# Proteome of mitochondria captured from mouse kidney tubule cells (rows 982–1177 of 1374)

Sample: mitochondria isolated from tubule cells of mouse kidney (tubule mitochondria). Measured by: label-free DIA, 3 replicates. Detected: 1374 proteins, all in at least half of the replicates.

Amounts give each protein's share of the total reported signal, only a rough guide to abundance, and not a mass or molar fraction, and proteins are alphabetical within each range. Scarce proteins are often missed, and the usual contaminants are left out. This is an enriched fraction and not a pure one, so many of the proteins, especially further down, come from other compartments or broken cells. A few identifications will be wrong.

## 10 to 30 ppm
  Abcc10 – ATP-binding cassette sub-family C member 10: known location: cell membrane and basolateral cell membrane
  Abcc3 – ATP-binding cassette sub-family C member 3: known location: basolateral cell membrane and basal cell membrane
  Abhd10 – Palmitoyl-protein thioesterase ABHD10, mitochondrial: known location: mitochondrion
  Acp2 – Lysosomal acid phosphatase: known location: lysosome
  Acp5 – Tartrate-resistant acid phosphatase type 5: known location: lysosome
  Add3 – Gamma-adducin: known location: cytoplasm and cytoskeleton
  Adpgk – ADP-dependent glucokinase: known location: secreted
  Agt – Angiotensinogen: known location: secreted
  Ahsg – Alpha-2-HS-glycoprotein: known location: secreted
  Aldh8a1 – 2-aminomuconic semialdehyde dehydrogenase: known location: cytoplasm
  Alg2 – Alpha-1,3/1,6-mannosyltransferase ALG2: known location: endoplasmic reticulum
  Anxa2 – Annexin A2: known location: secreted and extracellular space
  Anxa4 – Annexin A4: known location: zymogen granule membrane
  Anxa5 – Annexin A5
  Anxa7 – Annexin A7
  Aoah – Acyloxyacyl hydrolase: known location: secreted and cytoplasmic vesicle
  Ap2a1 – AP-2 complex subunit alpha-1: known location: cell membrane and membrane
  Ap2m1 – AP-2 complex subunit mu: known location: cell membrane and membrane
  App – Amyloid-beta precursor protein: known location: cell membrane and membrane
  Arf3/Arf1 – ADP-ribosylation factor 3: known location: Golgi and cytoplasm
  Arpc3 – Actin-related protein 2/3 complex subunit 3: known location: cytoplasm and cytoskeleton
  Arsa – Arylsulfatase A: known location: endoplasmic reticulum and lysosome
  Atl3 – Atlastin-3: known location: endoplasmic reticulum
  Atp11a – Phospholipid-transporting ATPase IH: known location: cell membrane and early endosome
  Atp2b1 – Plasma membrane calcium-transporting ATPase 1: known location: cell membrane and basolateral cell membrane
  Atp2b4 – Plasma membrane calcium-transporting ATPase 4: known location: membrane and cell projection
  Atp6v1c1 – V-type proton ATPase subunit C 1: known location: cytoplasmic vesicle and secretory vesicle
  B3gat3 – Galactosylgalactosylxylosylprotein 3-beta-glucuronosyltransferase 3: known location: Golgi
  Bcam – Basal cell adhesion molecule: known location: cell membrane
  Bola1 – BolA-like protein 1: known location: mitochondrion
  C2cd2l – Phospholipid transfer protein C2CD2L: known location: endoplasmic reticulum and cell membrane
  Ca4 – Carbonic anhydrase 4: known location: cell membrane
  Ca5a – Carbonic anhydrase 5A, mitochondrial: known location: mitochondrion
  Calm1/Calm2/Calm3 – Calmodulin-1: known location: cytoplasm and cytoskeleton
  Capzb – F-actin-capping protein subunit beta: known location: cytoplasm and cytoskeleton
  Cask – Peripheral plasma membrane protein CASK: known location: nucleus and cytoplasm
  Cbr2 – Carbonyl reductase [NADPH] 2: known location: mitochondrion
  Ccdc47 – PAT complex subunit CCDC47: known location: endoplasmic reticulum and rough endoplasmic reticulum membrane
  Cdc42 – Cell division control protein 42 homolog: known location: cell membrane and midbody
  Cgref1 – Cell growth regulator with EF hand domain protein 1: known location: secreted
  Chp1 – Calcineurin B homologous protein 1: known location: nucleus and cytoplasm
  Cisd3 – CDGSH iron-sulfur domain-containing protein 3, mitochondrial: known location: mitochondrion
  Clcnkb – Chloride channel protein ClC-Kb: known location: basolateral cell membrane
  Clptm1 – Putative lipid scramblase CLPTM1: known location: membrane
  Col18a1 – Collagen alpha-1(XVIII) chain: known location: secreted and extracellular space
  Col4a2 – Collagen alpha-2(IV) chain: known location: secreted and extracellular space
  Col4a3 – Collagen alpha-3(IV) chain: known location: secreted and extracellular space
  Col6a2 – Collagen alpha-2(VI) chain: known location: secreted and extracellular space
  Copb1 – Coatomer subunit beta: known location: cytoplasm and Golgi
  Coq8b – Atypical kinase COQ8B, mitochondrial: known location: mitochondrion and cytoplasm
  Cth – Cystathionine gamma-lyase: known location: cytoplasm
  Cwh43 – PGAP2-interacting protein: known location: membrane
  Cyp27a1 – Sterol 26-hydroxylase, mitochondrial: known location: mitochondrion
  Cyp2s1 – Cytochrome P450 2S1: known location: endoplasmic reticulum and microsome membrane
  Cyp51a1 – Lanosterol 14-alpha demethylase: known location: endoplasmic reticulum and microsome membrane
  Dars2 – Aspartate--tRNA ligase, mitochondrial: known location: mitochondrion
  Dcakd – Dephospho-CoA kinase domain-containing protein
  Dlg1 – Disks large homolog 1: known location: cell membrane and basolateral cell membrane
  Dpm1 – Dolichol-phosphate mannosyltransferase subunit 1: known location: endoplasmic reticulum
  Dpp4 – Dipeptidyl peptidase 4: known location: secreted and cell membrane
  Dut – Deoxyuridine 5'-triphosphate nucleotidohydrolase: known location: nucleus
  Eef2 – Elongation factor 2: known location: cytoplasm and nucleus
  Efhd1 – EF-hand domain-containing protein D1: known location: mitochondrion
  Epb41l1 – Band 4.1-like protein 1: known location: cytoplasm and cytoskeleton
  Epb41l5 – Band 4.1-like protein 5: known location: cytoplasm and cell junction
  Erlin1 – Erlin-1: known location: endoplasmic reticulum
  Ermp1 – Endoplasmic reticulum metallopeptidase 1: known location: endoplasmic reticulum
  Esd – S-formylglutathione hydrolase: known location: cytoplasm and cytoplasmic vesicle
  Ewsr1 – RNA-binding protein EWS: known location: nucleus and cytoplasm
  Fah – Fumarylacetoacetase
  Fam20b – Glycosaminoglycan xylosylkinase: known location: Golgi
  Fcgrt – IgG receptor FcRn large subunit p51: known location: cell membrane and endosome membrane
  Fermt2 – Fermitin family homolog 2: known location: cytoplasm and cell cortex
  Flna – Filamin-A: known location: cytoplasm and cell cortex
  Fundc2 – FUN14 domain-containing protein 2: known location: mitochondrion and nucleus
  Fut8 – Alpha-(1,6)-fucosyltransferase: known location: Golgi
  Fxn – Frataxin, mitochondrial: known location: mitochondrion and cytoplasm
  Gars1 – Glycine--tRNA ligase: known location: cytoplasm and mitochondrion
  Gba1 – Lysosomal acid glucosylceramidase: known location: lysosome
  Gna11 – Guanine nucleotide-binding protein subunit alpha-11: known location: cell membrane and cytoplasm
  Gnai1 – Guanine nucleotide-binding protein G(i) subunit alpha-1: known location: nucleus and cytoplasm
  Gnaq – Guanine nucleotide-binding protein G(q) subunit alpha: known location: cell membrane and Golgi
  Gpd1 – Glycerol-3-phosphate dehydrogenase [NAD(+)], cytoplasmic: known location: cytoplasm
  Gpm6a – Neuronal membrane glycoprotein M6-a: known location: cell membrane and cell projection
  Guf1 – Translation factor Guf1, mitochondrial: known location: mitochondrion
  Guk1 – Guanylate kinase: known location: photoreceptor inner segment and cytoplasm
  H2-K1 – H-2 class I histocompatibility antigen, K-B alpha chain: known location: membrane
  Hamp – Hepcidin: known location: secreted
  Hnrnpk – Heterogeneous nuclear ribonucleoprotein K: known location: cytoplasm and nucleus
  Ide – Insulin-degrading enzyme: known location: cytoplasm and cytosol
  Idi1 – Isopentenyl-diphosphate Delta-isomerase 1: known location: peroxisome
  Ighg1 – Ig gamma-1 chain C region, membrane-bound form: known location: cell membrane
  Ighm – Immunoglobulin heavy constant mu: known location: secreted and cell membrane
  Itfg1 – T-cell immunomodulatory protein: known location: secreted and membrane
  Itgav – Integrin alpha-V: known location: cell membrane and cell junction
  Itpr3 – Inositol 1,4,5-trisphosphate-gated calcium channel ITPR3: known location: endoplasmic reticulum and cytoplasmic vesicle
  Khk – Ketohexokinase
  Kiaa0319l – Dyslexia-associated protein KIAA0319-like protein: known location: cytoplasmic granule membrane and Golgi
  Krt18 – Keratin, type I cytoskeletal 18: known location: nucleus and cytoplasm
  Krt8 – Keratin, type II cytoskeletal 8: known location: cytoplasm and nucleus
  Lamc1 – Laminin subunit gamma-1: known location: secreted and extracellular space
  Lamtor1 – Ragulator complex protein LAMTOR1: known location: lysosome and late endosome membrane
  Lamtor2 – Ragulator complex protein LAMTOR2: known location: late endosome membrane and lysosome
  Lamtor3 – Ragulator complex protein LAMTOR3: known location: late endosome membrane
  Letmd1 – LETM1 domain-containing protein 1: known location: mitochondrion and nucleus
  Lonp2 – Lon protease homolog 2, peroxisomal: known location: peroxisome
  Lrrc1 – Leucine-rich repeat-containing protein 1: known location: cytoplasm and membrane
  Lrrc59 – Leucine-rich repeat-containing protein 59: known location: microsome membrane and endoplasmic reticulum
  Lyrm7 – Complex III assembly factor LYRM7: known location: mitochondrion
  Maip1 – m-AAA protease-interacting protein 1, mitochondrial: known location: mitochondrion
  Maoa – Amine oxidase [flavin-containing] A: known location: mitochondrion
  Maob – Amine oxidase [flavin-containing] B: known location: mitochondrion
  Marchf5 – E3 ubiquitin-protein ligase MARCHF5: known location: mitochondrion and endoplasmic reticulum
  Mfn1 – Mitofusin-1: known location: mitochondrion
  Mgat1 – Alpha-1,3-mannosyl-glycoprotein 2-beta-N-acetylglucosaminyltransferase: known location: Golgi and cytoplasm
  Mgat2 – Alpha-1,6-mannosyl-glycoprotein 2-beta-N-acetylglucosaminyltransferase: known location: Golgi
  Micos13 – MICOS complex subunit MIC13: known location: mitochondrion
  Mrpl1 – Large ribosomal subunit protein uL1m: known location: mitochondrion
  Mrpl11 – Large ribosomal subunit protein uL11m: known location: mitochondrion
  Mrpl20 – Large ribosomal subunit protein bL20m: known location: mitochondrion
  Mrpl44 – Large ribosomal subunit protein mL44: known location: mitochondrion
  Mrps24 – Small ribosomal subunit protein uS3m: known location: mitochondrion
  Mrps31 – Small ribosomal subunit protein mS31: known location: mitochondrion
  Mtg1 – Mitochondrial ribosome-associated GTPase 1: known location: mitochondrion
  Myo5b – Unconventional myosin-Vb: known location: cytoplasm
  Nars2 – Asparaginyl-tRNA synthetase: known location: mitochondrion
  Ndufaf6 – NADH dehydrogenase (ubiquinone) complex I, assembly factor 6: known location: mitochondrion
  Npc1 – NPC intracellular cholesterol transporter 1: known location: late endosome membrane and lysosome
  Nsf – Vesicle-fusing ATPase: known location: cytoplasm
  Nubpl – Iron-sulfur cluster transfer protein NUBPL: known location: mitochondrion
  Nucb2 – Nucleobindin-2: known location: cytoplasm and perikaryon
  P2rx4 – P2X purinoceptor 4: known location: cell membrane and lysosome
  Pafah2 – Platelet-activating factor acetylhydrolase 2, cytoplasmic: known location: cytoplasm and membrane
  Pars2 – Probable proline--tRNA ligase, mitochondrial: known location: mitochondrion
  Pbld1 – Phenazine biosynthesis-like domain-containing protein 1
  Pebp1 – Phosphatidylethanolamine-binding protein 1: known location: cytoplasm
  Pex3 – Peroxisomal biogenesis factor 3: known location: peroxisome
  Pgam1 – Phosphoglycerate mutase 1
  Pi4k2a – Phosphatidylinositol 4-kinase type 2-alpha: known location: Golgi and membrane raft
  Picalm – Phosphatidylinositol-binding clathrin assembly protein: known location: cell membrane and membrane
  Plbd1 – Phospholipase B-like 1: known location: lysosome
  Plec – Plectin: known location: cytoplasm and cytoskeleton
  Plvap – Plasmalemma vesicle-associated protein: known location: cell membrane and membrane
  Pnpla8 – Calcium-independent phospholipase A2-gamma: known location: endoplasmic reticulum and mitochondrion
  Ppic – Peptidyl-prolyl cis-trans isomerase C: known location: cytoplasm
  Prdx4 – Peroxiredoxin-4: known location: cytoplasm and endoplasmic reticulum
  Prdx6 – Peroxiredoxin-6: known location: cytoplasm and lysosome
  Ptpra – Receptor-type tyrosine-protein phosphatase alpha: known location: cell membrane and cell junction
  Q91V76 – Ester hydrolase C11orf54 homolog: known location: nucleus and cytoplasm
  Rab1b – Ras-related protein Rab-1B: known location: cytoplasm and membrane
  Rala – Ras-related protein Ral-A: known location: cell membrane and cleavage furrow
  Rdx – Radixin: known location: cell membrane and cytoplasm
  Rpl4 – Large ribosomal subunit protein uL4: known location: cytoplasm
  Rpl6 – Large ribosomal subunit protein eL6: known location: cytoplasm and cytosol
  Rplp0 – Large ribosomal subunit protein uL10: known location: nucleus and cytoplasm
  Rragc – Ras-related GTP-binding protein C: known location: cytoplasm and nucleus
  Scamp2 – Secretory carrier-associated membrane protein 2: known location: Golgi and recycling endosome membrane
  Sdc4 – Syndecan-4: known location: membrane and secreted
  Sdhaf2 – Succinate dehydrogenase assembly factor 2, mitochondrial: known location: mitochondrion
  Serpinf1 – Pigment epithelium-derived factor: known location: secreted and melanosome
  Sgpl1 – Sphingosine-1-phosphate lyase 1: known location: endoplasmic reticulum
  Slc11a2 – Natural resistance-associated macrophage protein 2: known location: Golgi and early endosome membrane
  Slc13a3 – Na(+)/dicarboxylate cotransporter 3: known location: cell membrane
  Slc1a1 – Excitatory amino acid transporter 3: known location: cell membrane and apical cell membrane
  Slc22a26 – Solute carrier family 22 (organic cation transporter), member 26
  Slc22a6 – Solute carrier family 22 member 6: known location: basolateral cell membrane and basal cell membrane
  Slc25a21 – Mitochondrial 2-oxodicarboxylate carrier: known location: mitochondrion
  Slc25a22 – Mitochondrial glutamate carrier 1: known location: mitochondrion
  Slc25a30 – Kidney mitochondrial carrier protein 1: known location: mitochondrion
  Slc46a1 – Proton-coupled folate transporter: known location: cell membrane and apical cell membrane
  Slc5a1 – Sodium/glucose cotransporter 1: known location: apical cell membrane
  Slc5a3 – Sodium/myo-inositol cotransporter: known location: apical cell membrane and basolateral cell membrane
  Sorl1 – Sortilin-related receptor: known location: Golgi and endosome membrane
  Stx12 – Syntaxin-12: known location: endosome membrane and Golgi
  Sult1d1 – Sulfotransferase 1 family member D1: known location: cytoplasm
  Tcirg1 – V-type proton ATPase subunit a
  Tcp1 – T-complex protein 1 subunit alpha: known location: cytoplasm and cytosol
  Timm21 – Mitochondrial import inner membrane translocase subunit Tim21: known location: mitochondrion
  Tinagl1 – Tubulointerstitial nephritis antigen-like: known location: secreted
  Tm9sf1 – Transmembrane 9 superfamily member 1: known location: lysosome and cytoplasmic vesicle
  Tmed1 – Transmembrane emp24 domain-containing protein 1: known location: cell membrane and endoplasmic reticulum
  Tmem126b – Complex I assembly factor TMEM126B, mitochondrial: known location: mitochondrion
  Tmem176b – Transmembrane protein 176B: known location: nucleus
  Tmod3 – Tropomodulin-3: known location: cytoplasm and cytoskeleton
  Tmx1 – Thioredoxin-related transmembrane protein 1: known location: endoplasmic reticulum and mitochondrion
  Treh – Trehalase: known location: cell membrane
  Trmu – Mitochondrial tRNA-specific 2-thiouridylase 1: known location: mitochondrion
  Tspo – Translocator protein: known location: mitochondrion and membrane
  Txn2 – Thioredoxin, mitochondrial: known location: mitochondrion
  Ugt1a6 – UDP-glucuronosyltransferase 1A6: known location: microsome and endoplasmic reticulum
  Uso1 – General vesicular transport factor p115: known location: cytoplasm and cytosol
  Vars2 – Valine--tRNA ligase, mitochondrial: known location: mitochondrion
  Vcl – Vinculin: known location: cell membrane and cell junction
  Vps45 – Vacuolar protein sorting-associated protein 45: known location: Golgi and endosome membrane
  Xpnpep3 – Xaa-Pro aminopeptidase 3: known location: mitochondrion and cytoplasm
  Ywhaq – 14-3-3 protein theta: known location: cytoplasm